SCO6106 (Acyl-CoA dehydrogenase), Streptomyces coelicolor

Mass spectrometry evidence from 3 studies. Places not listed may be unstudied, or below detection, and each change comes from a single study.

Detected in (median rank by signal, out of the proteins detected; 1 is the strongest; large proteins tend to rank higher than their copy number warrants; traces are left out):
  cultured cells; rank 1300 of 2100 (3 studies, 1200 to 1400)

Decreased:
  strain 2H1I vs wild type, in Streptomyces coelicolor colonies grown on SFM agar: 5.6-fold (n=3)
  strain 8H1B vs wild type, in Streptomyces coelicolor colonies grown on SFM agar: 1.7-fold (n=3)
  strain 9H1A vs wild type, in Streptomyces coelicolor colonies grown on SFM agar: 3.6-fold (n=3)
  strain 9H1B vs wild type, in Streptomyces coelicolor colonies grown on SFM agar: 2-fold (n=3)